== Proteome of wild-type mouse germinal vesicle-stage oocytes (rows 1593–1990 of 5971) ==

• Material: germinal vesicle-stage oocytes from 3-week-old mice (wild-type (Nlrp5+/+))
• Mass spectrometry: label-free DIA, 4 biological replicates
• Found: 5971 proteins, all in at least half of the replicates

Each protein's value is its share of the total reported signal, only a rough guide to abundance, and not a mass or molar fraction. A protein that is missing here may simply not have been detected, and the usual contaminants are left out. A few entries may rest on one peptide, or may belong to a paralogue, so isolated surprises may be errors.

Gene	Name	Share (ppm)	Found in
Phpt1	14 kDa phosphohistidine phosphatase	89	4/4
Prkdc	DNA-dependent protein kinase catalytic subunit	89	4/4
Prxl2a	Peroxiredoxin-like 2A	89	4/4
Prmt1	Protein arginine N-methyltransferase 1	89	4/4
Rrbp1	Ribosome-binding protein 1	88	4/4
Ppp2r5c	Serine/threonine-protein phosphatase 2A 56 kDa regulatory subunit gamma isoform	88	4/4
Bcl2l10	Bcl-2-like protein 10	88	4/4
Sptan1	Spectrin alpha chain, non-erythrocytic 1	88	4/4
Ttk	Dual specificity protein kinase TTK	88	4/4
Pelp1	Proline-, glutamic acid- and leucine-rich protein 1	88	4/4
Tanc1	Protein TANC1	88	4/4
Lap3	Cytosol aminopeptidase	88	4/4
Reep2	Receptor expression-enhancing protein 2	88	4/4
Atad3a	ATPase family AAA domain-containing protein 3A	87	4/4
Clasp2	CLIP-associating protein 2	87	4/4
Myef2	Myelin expression factor 2	87	4/4
Wasf2	Actin-binding protein WASF2	87	4/4
Vps33b	Vacuolar protein sorting-associated protein 33B	87	4/4
Sbds	Ribosome maturation protein SBDS	87	4/4
Ap3m1	AP-3 complex subunit mu-1	87	4/4
Arg1	Arginase-1	87	4/4
Ppox	Protoporphyrinogen oxidase	87	4/4
Rab4b	Ras-related protein Rab-4B	87	4/4
Trappc5	Trafficking protein particle complex subunit 5	87	4/4
Fkbp5	Peptidyl-prolyl cis-trans isomerase FKBP5	87	4/4
Psmb3	Proteasome subunit beta type-3	86	4/4
Ube2q1	Ubiquitin-conjugating enzyme E2 Q1	86	4/4
Pdlim1	PDZ and LIM domain protein 1	86	4/4
Becn1	Beclin-1	86	4/4
Nlrp9c	NACHT, LRR and PYD domains-containing protein 9C	86	4/4
Fmr1	Fragile X messenger ribonucleoprotein 1	86	4/4
Pgm2	Phosphopentomutase	86	4/4
Dst	Dystonin	86	4/4
Apool	MICOS complex subunit Mic27	85	4/4
Eif2a	Eukaryotic translation initiation factor 2A	85	4/4
Ube2l3	Ubiquitin-conjugating enzyme E2 L3	85	4/4
Psmd8	26S proteasome non-ATPase regulatory subunit 8	85	4/4
Mapk14	Mitogen-activated protein kinase 14	85	4/4
Cat	Catalase	85	4/4
Fmnl2	Formin-like protein 2	85	4/4
Prkaa1	5'-AMP-activated protein kinase catalytic subunit alpha-1	85	4/4
Cdh3	Cadherin-3	85	4/4
Gnai2	Guanine nucleotide-binding protein G(i) subunit alpha-2	85	4/4
Urod	Uroporphyrinogen decarboxylase	85	4/4
Fbxo22	F-box only protein 22	85	4/4
Txndc12	Thioredoxin domain-containing protein 12	85	4/4
Ndufa6	NADH dehydrogenase [ubiquinone] 1 alpha subcomplex subunit 6	84	4/4
Cd2ap	CD2-associated protein	84	4/4
Vipas39	Spermatogenesis-defective protein 39 homolog	84	4/4
Ogfr	Opioid growth factor receptor	84	4/4
Parg	Poly(ADP-ribose) glycohydrolase	84	4/4
Cryz	Quinone oxidoreductase	84	4/4
Dym	Dymeclin	84	4/4
Abcb7	Iron-sulfur clusters transporter ABCB7, mitochondrial	84	4/4
Arhgap17	Rho GTPase-activating protein 17	84	4/4
Acad9	Complex I assembly factor ACAD9, mitochondrial	84	4/4
Stam2	Signal transducing adapter molecule 2	84	4/4
Btrc	F-box/WD repeat-containing protein 1A	84	4/4
Rps17	Small ribosomal subunit protein eS17	84	4/4
Umps	Uridine 5'-monophosphate synthase	84	4/4
Psap	Prosaposin	84	4/4
Clcc1	Chloride channel CLIC-like protein 1	84	4/4
H1-4	Histone H1.4	84	4/4
Aprt	Adenine phosphoribosyltransferase	84	4/4
Akt3	RAC-gamma serine/threonine-protein kinase	83	4/4
Ndfip1	NEDD4 family-interacting protein 1	83	4/4
Cutc	Copper homeostasis protein cutC homolog	83	4/4
Apip	Methylthioribulose-1-phosphate dehydratase	83	4/4
Abcb6	ATP-binding cassette sub-family B member 6	83	4/4
Dera	Deoxyribose-phosphate aldolase	83	4/4
Snupn	Snurportin-1	83	4/4
Mtmr3	Phosphatidylinositol-3,5-bisphosphate 3-phosphatase MTMR3	83	4/4
Nptn	Neuroplastin	83	4/4
Usp4	Ubiquitin carboxyl-terminal hydrolase 4	83	4/4
Msra	Mitochondrial peptide methionine sulfoxide reductase	83	4/4
Myadm	Myeloid-associated differentiation marker	82	4/4
Ranbp2	E3 SUMO-protein ligase RanBP2	82	4/4
Tmem19	Transmembrane protein 19	82	4/4
Rfc3	Replication factor C subunit 3	82	4/4
Cdc73	Parafibromin	82	4/4
Alg1	Chitobiosyldiphosphodolichol beta-mannosyltransferase	82	4/4
Impa2	Inositol monophosphatase 2	82	4/4
Wdr48	WD repeat-containing protein 48	82	4/4
Gkap1	G kinase-anchoring protein 1	82	4/4
Snx11	Sorting nexin-11	82	4/4
Trappc12	Trafficking protein particle complex subunit 12	82	4/4
Slc35f6	Solute carrier family 35 member F6	82	4/4
Rfc4	Replication factor C subunit 4	82	4/4
Vwa8	von Willebrand factor A domain-containing protein 8	82	4/4
Dnajc11	DnaJ homolog subfamily C member 11	82	4/4
Nrf1	Nuclear respiratory factor 1	82	4/4
Rap2b	Ras-related protein Rap-2b	82	4/4
Pcm1	Pericentriolar material 1 protein	81	4/4
Cpsf6	Cleavage and polyadenylation specificity factor subunit 6	81	4/4
Rps4x	Small ribosomal subunit protein eS4	81	4/4
Capza1	F-actin-capping protein subunit alpha-1	81	4/4
Itpk1	Inositol-tetrakisphosphate 1-kinase	81	4/4
Atpaf1	ATP synthase mitochondrial F1 complex assembly factor 1	81	4/4
Dhrs13	Dehydrogenase/reductase SDR family member 13	81	4/4
Clta	Clathrin light chain A	81	4/4
Gpx1	Glutathione peroxidase 1	81	4/4
Rab38	Ras-related protein Rab-38	81	4/4
Dpysl3	Dihydropyrimidinase-related protein 3	81	4/4
Mtus1	Microtubule-associated tumor suppressor 1 homolog	81	4/4
Shmt2	Serine hydroxymethyltransferase, mitochondrial	81	4/4
Hnrnpa0	Heterogeneous nuclear ribonucleoprotein A0	80	4/4
Hgs	Hepatocyte growth factor-regulated tyrosine kinase substrate	80	4/4
Lta4h	Leukotriene A-4 hydrolase	80	4/4
Ppp3cb	Serine/threonine-protein phosphatase 2B catalytic subunit beta isoform	80	4/4
Ppp1cb	Serine/threonine-protein phosphatase PP1-beta catalytic subunit	80	4/4
Tmem168	Transmembrane protein 168	80	4/4
Vps50	Syndetin	80	4/4
Ankle2	Ankyrin repeat and LEM domain-containing protein 2	80	4/4
Cpsf4	Cleavage and polyadenylation specificity factor subunit 4	80	4/4
Ttc4	Tetratricopeptide repeat protein 4	80	4/4
Cog5	Conserved oligomeric Golgi complex subunit 5	80	4/4
Ero1a	ERO1-like protein alpha	80	4/4
Dpm1	Dolichol-phosphate mannosyltransferase subunit 1	80	4/4
Poldip2	Polymerase delta-interacting protein 2	80	4/4
Ublcp1	Ubiquitin-like domain-containing CTD phosphatase 1	79	4/4
Wdr13	WD repeat-containing protein 13	79	4/4
Gpat2	Glycerol-3-phosphate acyltransferase 2, mitochondrial	79	4/4
Ppp6r3	Serine/threonine-protein phosphatase 6 regulatory subunit 3	79	4/4
Polr2a	DNA-directed RNA polymerase II subunit RPB1	79	4/4
Grpel1	GrpE protein homolog 1, mitochondrial	79	4/4
Sgta	Small glutamine-rich tetratricopeptide repeat-containing protein alpha	79	4/4
Tdrd9	ATP-dependent RNA helicase TDRD9	79	4/4
Gcc2	GRIP and coiled-coil domain-containing protein 2	79	4/4
Ap1s1	AP-1 complex subunit sigma-1A	79	4/4
Me1	NADP-dependent malic enzyme	79	4/4
Hsd17b8	(3R)-3-hydroxyacyl-CoA dehydrogenase	79	4/4
Pdpr	Pyruvate dehydrogenase phosphatase regulatory subunit, mitochondrial	79	4/4
Idh2	Isocitrate dehydrogenase [NADP], mitochondrial	79	4/4
Blvra	Biliverdin reductase A	78	4/4
Maea	E3 ubiquitin-protein transferase MAEA	78	4/4
P01644	Ig kappa chain V-V region HP R16.7	78	4/4
Rpl24	Large ribosomal subunit protein eL24	78	4/4
Acat2	Acetyl-CoA acetyltransferase, cytosolic	78	4/4
Cep131	Centrosomal protein of 131 kDa	78	4/4
Gmppb	Mannose-1-phosphate guanylyltransferase catalytic subunit beta	78	4/4
Mob4	MOB-like protein phocein	78	4/4
Crbn	Protein cereblon	78	4/4
Camk2g	Calcium/calmodulin-dependent protein kinase type II subunit gamma	78	4/4
Eps15l1	Epidermal growth factor receptor substrate 15-like 1	78	4/4
Spart	Spartin	78	4/4
Gmfb	Glia maturation factor beta	78	4/4
Egln1	Egl nine homolog 1	78	4/4
Eif3h	Eukaryotic translation initiation factor 3 subunit H	78	4/4
Synj1	Synaptojanin-1	78	4/4
Ppp6r2	Serine/threonine-protein phosphatase 6 regulatory subunit 2	78	4/4
Atp11c	Phospholipid-transporting ATPase 11C	77	4/4
Twf2	Twinfilin-2	77	4/4
Actr10	Actin-related protein 10	77	4/4
Mtnd4	NADH-ubiquinone oxidoreductase chain 4	77	4/4
Dapk3	Death-associated protein kinase 3	77	3/4
Atxn2l	Ataxin-2-like protein	77	4/4
Ap3s1	AP-3 complex subunit sigma-1	77	4/4
Smug1	Single-strand selective monofunctional uracil DNA glycosylase	77	4/4
Pip4k2a	Phosphatidylinositol 5-phosphate 4-kinase type-2 alpha	77	4/4
Ttc38	Tetratricopeptide repeat protein 38	77	4/4
Zwilch	Protein zwilch homolog	77	4/4
Rap1gds1	Rap1 GTPase-GDP dissociation stimulator 1	77	4/4
Clcn5	H(+)/Cl(-) exchange transporter 5	77	4/4
Snrpe	Small nuclear ribonucleoprotein E	77	4/4
Wwc2	Protein WWC2	77	4/4
Skic8	Superkiller complex protein 8	77	4/4
Emc2	ER membrane protein complex subunit 2	77	4/4
Prmt5	Protein arginine N-methyltransferase 5	77	4/4
Pdia5	Protein disulfide-isomerase A5	77	4/4
Prps1	Ribose-phosphate pyrophosphokinase 1	77	4/4
Gja1	Gap junction alpha-1 protein	77	4/4
Q3UE31	Uncharacterized protein KIAA0930 homolog	77	4/4
Rabggtb	Geranylgeranyl transferase type-2 subunit beta	77	4/4
Tbc1d10b	TBC1 domain family member 10B	77	4/4
Zfpl1	Zinc finger protein-like 1	77	4/4
Crkl	Crk-like protein	76	4/4
Rpa2	Replication protein A 32 kDa subunit	76	4/4
Wdr26	WD repeat-containing protein 26	76	4/4
Scrn2	Secernin-2	76	4/4
Cox6a1	Cytochrome c oxidase subunit 6A1, mitochondrial	76	4/4
Txlna	Alpha-taxilin	76	4/4
Rfc2	Replication factor C subunit 2	76	4/4
Ndufa11	NADH dehydrogenase [ubiquinone] 1 alpha subcomplex subunit 11	76	4/4
Elp1	Elongator complex protein 1	76	4/4
Ube2e1	Ubiquitin-conjugating enzyme E2 E1	75	4/4
Ttn	Titin	75	4/4
Larp4	La-related protein 4	75	4/4
Slc29a1	Equilibrative nucleoside transporter 1	75	4/4
Ehd3	EH domain-containing protein 3	75	4/4
Khdrbs1	KH domain-containing, RNA-binding, signal transduction-associated protein 1	75	4/4
Lipt2	Octanoyl-[acyl-carrier-protein]:protein N-octanoyltransferase LIPT2, mitochondrial	75	4/4
Mospd2	Motile sperm domain-containing protein 2	75	4/4
Thg1l	Probable tRNA(His) guanylyltransferase	75	4/4
Baiap2l1	BAR/IMD domain-containing adapter protein 2-like 1	75	4/4
Pspc1	Paraspeckle component 1	75	4/4
Sec63	Translocation protein SEC63 homolog	75	4/4
Tnpo2	Transportin-2	75	4/4
Shcbp1	SHC SH2 domain-binding protein 1	75	4/4
Fbxw11	F-box/WD repeat-containing protein 11	75	4/4
Hcfc1	Host cell factor 1	75	4/4
Smap2	Stromal membrane-associated protein 2	75	4/4
Nme1	Nucleoside diphosphate kinase A	75	4/4
Ndufb6	NADH dehydrogenase [ubiquinone] 1 beta subcomplex subunit 6	75	4/4
Lnpk	Endoplasmic reticulum junction formation protein lunapark	75	4/4
Nub1	NEDD8 ultimate buster 1	75	4/4
Dnajb1	DnaJ homolog subfamily B member 1	75	4/4
Memo1	Protein MEMO1	75	4/4
Seh1l	Nucleoporin SEH1	74	4/4
Snrnp40	U5 small nuclear ribonucleoprotein 40 kDa protein	74	4/4
Mcts1	Malignant T-cell-amplified sequence 1	74	4/4
Cdc37l1	Hsp90 co-chaperone Cdc37-like 1	74	4/4
Src	Proto-oncogene tyrosine-protein kinase Src	74	4/4
Smpdl3b	Acid sphingomyelinase-like phosphodiesterase 3b	74	4/4
Tspan14	Tetraspanin-14	74	4/4
Ndc1	Nucleoporin NDC1	74	4/4
Nop56	Nucleolar protein 56	74	4/4
Uqcr10	Cytochrome b-c1 complex subunit 9	74	4/4
Adgrg1	Adhesion G-protein coupled receptor G1	74	4/4
Afg3l1	Mitochondrial inner membrane m-AAA protease component AFG3L1	73	4/4
Grb2	Growth factor receptor-bound protein 2	73	4/4
Ptprj	Receptor-type tyrosine-protein phosphatase eta	73	4/4
Snrpd1	Small nuclear ribonucleoprotein Sm D1	73	4/4
Gnpat	Dihydroxyacetone phosphate acyltransferase	73	4/4
Prrc2c	Protein PRRC2C	73	4/4
Unc45a	Protein unc-45 homolog A	73	4/4
Pold3	DNA polymerase delta subunit 3	73	4/4
Nedd8	Ubiquitin-like protein NEDD8	73	4/4
Cyrib	CYFIP-related Rac1 interactor B	73	4/4
Jam3	Junctional adhesion molecule C	73	4/4
Igsf3	Immunoglobulin superfamily member 3	73	4/4
Cycs	Cytochrome c, somatic	73	4/4
Rnf14	E3 ubiquitin-protein ligase RNF14	73	4/4
Syt5	Synaptotagmin-5	73	4/4
Srsf10	Serine/arginine-rich splicing factor 10	73	4/4
Pde12	2',5'-phosphodiesterase 12	73	4/4
Pold2	DNA polymerase delta subunit 2	73	4/4
Supt6h	Transcription elongation factor SPT6	73	4/4
Fam98a	Protein FAM98A	73	4/4
Snx27	Sorting nexin-27	73	4/4
Hspbp1	Hsp70-binding protein 1	72	4/4
Cog4	Conserved oligomeric Golgi complex subunit 4	72	4/4
Hsd17b12	Very-long-chain 3-oxoacyl-CoA reductase	72	4/4
Ppip5k2	Inositol hexakisphosphate and diphosphoinositol-pentakisphosphate kinase 2	72	4/4
Slc45a3	Solute carrier family 45 member 3	72	4/4
Exosc2	Exosome complex component RRP4	72	4/4
Racgap1	Rac GTPase-activating protein 1	72	4/4
Tmem63b	Mechanosensitive cation channel TMEM63B	72	4/4
Natd1	Protein NATD1	72	4/4
Piwil2	Piwi-like protein 2	72	4/4
Mydgf	Myeloid-derived growth factor	72	4/4
Tfam	Transcription factor A, mitochondrial	72	4/4
Snrpa	U1 small nuclear ribonucleoprotein A	72	4/4
Mta3	Metastasis-associated protein MTA3	72	4/4
G3bp1	Ras GTPase-activating protein-binding protein 1	72	4/4
Phyhip	Phytanoyl-CoA hydroxylase-interacting protein	72	4/4
Selenoo	Protein adenylyltransferase SelO, mitochondrial	71	4/4
Atp6ap2	Renin receptor	71	4/4
Mcm4	DNA replication licensing factor MCM4	71	4/4
Pard3	Partitioning defective 3 homolog	71	4/4
Sec62	Translocation protein SEC62	71	4/4
Heatr6	HEAT repeat-containing protein 6	71	4/4
Hras	GTPase HRas	71	4/4
Trappc11	Trafficking protein particle complex subunit 11	71	4/4
Shmt1	Serine hydroxymethyltransferase, cytosolic	71	4/4
Got1	Aspartate aminotransferase, cytoplasmic	71	4/4
Fbxo30	F-box only protein 30	71	4/4
Cpeb3	Cytoplasmic polyadenylation element-binding protein 3	71	4/4
Coro7	Coronin-7	71	4/4
Wdr91	WD repeat-containing protein 91	71	4/4
Cyb5b	Cytochrome b5 type B	71	4/4
Srrt	Serrate RNA effector molecule homolog	71	4/4
Nudt21	Cleavage and polyadenylation specificity factor subunit 5	71	4/4
Tsc2	Tuberin	70	4/4
Cog6	Conserved oligomeric Golgi complex subunit 6	70	4/4
Trappc3	Trafficking protein particle complex subunit 3	70	4/4
Pcbd1	Pterin-4-alpha-carbinolamine dehydratase	70	4/4
Spryd7	SPRY domain-containing protein 7	70	4/4
C2cd5	C2 domain-containing protein 5	70	4/4
Ephx2	Bifunctional epoxide hydrolase 2	70	4/4
Tpd52l2	Tumor protein D54	70	4/4
Rmdn1	Regulator of microtubule dynamics protein 1	70	4/4
Abraxas2	BRISC complex subunit Abraxas 2	70	4/4
Rpl10a	Large ribosomal subunit protein uL1	70	4/4
Gde1	Glycerophosphodiester phosphodiesterase 1	70	4/4
Aplp2	Amyloid beta precursor like protein 2	70	4/4
Lamtor3	Ragulator complex protein LAMTOR3	70	4/4
Pcyox1	Prenylcysteine oxidase 1	70	4/4
Morc3	MORC family CW-type zinc finger protein 3	70	4/4
Eif1ax	Eukaryotic translation initiation factor 1A, X-chromosomal	70	4/4
Znf8	Zinc finger protein 8	69	4/4
Strip1	Striatin-interacting protein 1	69	4/4
Cyp46a1	Cholesterol 24-hydroxylase	69	4/4
Drg1	Developmentally-regulated GTP-binding protein 1	69	4/4
Sorbs2	Sorbin and SH3 domain-containing protein 2	69	4/4
Pnpla6	Patatin-like phospholipase domain-containing protein 6	69	4/4
Lnpep	Leucyl-cystinyl aminopeptidase	69	4/4
Degs1	Sphingolipid delta(4)-desaturase DES1	69	4/4
Tubgcp2	Gamma-tubulin complex component 2	69	4/4
Nit2	Omega-amidase NIT2	69	4/4
Cul5	Cullin-5	69	4/4
Sytl4	Synaptotagmin-like protein 4	69	4/4
Cnot11	CCR4-NOT transcription complex subunit 11	69	4/4
Eif4g3	Eukaryotic translation initiation factor 4 gamma 3	69	4/4
Ergic3	Endoplasmic reticulum-Golgi intermediate compartment protein 3	68	4/4
Raly	RNA-binding protein Raly	68	4/4
Ipo11	Importin-11	68	4/4
Tyw1	S-adenosyl-L-methionine-dependent tRNA 4-demethylwyosine synthase TYW1	68	4/4
Pbdc1	Protein PBDC1	68	4/4
Ubr5	E3 ubiquitin-protein ligase UBR5	68	4/4
Efhc2	EF-hand domain-containing family member C2	68	4/4
Col6a2	Collagen alpha-2(VI) chain	68	4/4
Anxa11	Annexin A11	68	4/4
Ankrd17	Ankyrin repeat domain-containing protein 17	68	4/4
Sdcbp	Syntenin-1	68	4/4
Acad11	Acyl-CoA dehydrogenase family member 11	68	4/4
Stx7	Syntaxin-7	67	4/4
Ugdh	UDP-glucose 6-dehydrogenase	67	4/4
Acsl3	Fatty acid CoA ligase Acsl3	67	4/4
Macroh2a1	Core histone macro-H2A.1	67	4/4
Cacna1e	Voltage-dependent R-type calcium channel subunit alpha-1E	67	4/4
Sall4	Sal-like protein 4	67	4/4
Bcat2	Branched-chain-amino-acid aminotransferase, mitochondrial	67	4/4
Acp6	Lysophosphatidic acid phosphatase type 6	67	4/4
Fdxr	NADPH:adrenodoxin oxidoreductase, mitochondrial	67	4/4
Ndufa8	NADH dehydrogenase [ubiquinone] 1 alpha subcomplex subunit 8	67	4/4
Ndufs7	NADH dehydrogenase [ubiquinone] iron-sulfur protein 7, mitochondrial	67	4/4
Nudt19	Acyl-coenzyme A diphosphatase NUDT19	67	4/4
Anxa3	Annexin A3	67	4/4
Ntpcr	Cancer-related nucleoside-triphosphatase homolog	67	4/4
Ascc1	Activating signal cointegrator 1 complex subunit 1	67	4/4
Vrtn	Vertnin	67	4/4
Eipr1	EARP and GARP complex-interacting protein 1	67	4/4
H3-5/H3c1/H3c2/…	Histone H3.3C	66	4/4
Inppl1	Phosphatidylinositol 3,4,5-trisphosphate 5-phosphatase 2	66	4/4
Gale	UDP-glucose 4-epimerase	66	4/4
Synpo	Synaptopodin	66	4/4
Tex2	Testis-expressed protein 2	66	4/4
Arfgef1	Brefeldin A-inhibited guanine nucleotide-exchange protein 1	66	4/4
Tsfm	Elongation factor Ts, mitochondrial	66	4/4
Slc25a20	Mitochondrial carnitine/acylcarnitine carrier protein	66	4/4
Ppm1a	Protein phosphatase 1A	66	4/4
Trappc1	Trafficking protein particle complex subunit 1	66	4/4
Myo1c	Unconventional myosin-Ic	66	4/4
Rnf25	E3 ubiquitin-protein ligase RNF25	66	4/4
Pak2	Serine/threonine-protein kinase PAK 2	66	4/4
Tomm40	Mitochondrial import receptor subunit TOM40 homolog	66	4/4
Tktl2	Transketolase-like protein 2	66	4/4
Rnf214	RING finger protein 214	66	4/4
Nagk	N-acetyl-D-glucosamine kinase	66	4/4
Akr1b8	Aldose reductase-related protein 2	66	4/4
Psme3	Proteasome activator complex subunit 3	65	4/4
Vil1	Villin-1	65	4/4
Chmp2b	Charged multivesicular body protein 2b	65	4/4
Vta1	Vacuolar protein sorting-associated protein VTA1 homolog	65	4/4
Guk1	Guanylate kinase	65	4/4
Smarca2	SWI/SNF-related matrix-associated actin-dependent regulator of chromatin subfamily A member 2	65	4/4
Wdtc1	WD and tetratricopeptide repeats protein 1	65	4/4
Maoa	Amine oxidase [flavin-containing] A	65	4/4
Npc1	NPC intracellular cholesterol transporter 1	65	4/4
Smarcb1	SWI/SNF-related matrix-associated actin-dependent regulator of chromatin subfamily B member 1	65	4/4
Zfr	Zinc finger RNA-binding protein	65	4/4
Ndufaf7	Protein arginine methyltransferase NDUFAF7, mitochondrial	65	4/4
Stx12	Syntaxin-12	65	4/4
Cept1	Choline/ethanolaminephosphotransferase 1	65	4/4
Cpsf1	Cleavage and polyadenylation specificity factor subunit 1	65	4/4
Gfer	FAD-linked sulfhydryl oxidase ALR	65	4/4
Lclat1	Lysocardiolipin acyltransferase 1	65	4/4
Naprt	Nicotinate phosphoribosyltransferase	65	4/4
Uvrag	UV radiation resistance-associated protein	65	4/4
Clasp1	CLIP-associating protein 1	65	4/4
Tarbp2	RISC-loading complex subunit TARBP2	65	4/4
Ect2	Protein ECT2	64	4/4
Dctn4	Dynactin subunit 4	64	4/4
Cad	Multifunctional protein CAD	64	4/4
Cpsf2	Cleavage and polyadenylation specificity factor subunit 2	64	4/4
Axl	Tyrosine-protein kinase receptor UFO	64	4/4
Sumo1	Small ubiquitin-related modifier 1	64	4/4
Mob2	MOB kinase activator 2	64	4/4
Tp63	Tumor protein 63	64	4/4
Rab1b	Ras-related protein Rab-1B	64	4/4
Arhgef1	Rho guanine nucleotide exchange factor 1	64	4/4
Ero1b	ERO1-like protein beta	64	4/4
Oplah	5-oxoprolinase	64	4/4
Tbcc	Tubulin-specific chaperone C	64	4/4
Apex1	DNA repair nuclease/redox regulator APEX1	64	4/4
Exoc1	Exocyst complex component 1	64	4/4
Kars1	Lysine--tRNA ligase	64	4/4
Mta1	Metastasis-associated protein MTA1	64	4/4
Mtnd1	NADH-ubiquinone oxidoreductase chain 1	64	4/4
Tmem245	Transmembrane protein 245	64	4/4
Zfp57	Zinc finger protein 57	64	4/4
Txndc17	Thioredoxin domain-containing protein 17	64	4/4
Eif2b2	Translation initiation factor eIF2B subunit beta	63	4/4
Arfgap3	ADP-ribosylation factor GTPase-activating protein 3	63	4/4
Dctn3	Dynactin subunit 3	63	4/4
ENSEMBL:ENSBTAP00000038329		63	3/4
Gpaa1	GPI-anchor transamidase component GPAA1	63	4/4
Znf207	BUB3-interacting and GLEBS motif-containing protein ZNF207	63	4/4